ROHU_018757 – isocitrate dehydrogenase (NADP(+)) in Labeo rohita

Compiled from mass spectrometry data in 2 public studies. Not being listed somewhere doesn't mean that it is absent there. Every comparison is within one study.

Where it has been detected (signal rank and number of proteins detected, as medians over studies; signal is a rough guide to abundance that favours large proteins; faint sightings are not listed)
- intestine	no. 150 of 2000 (1 study)
- kidney	no. 150 of 820 (1 study)
- kidney (Labeo rohita with Edwardsiella tarda)	no. 160 of 660 (1 study)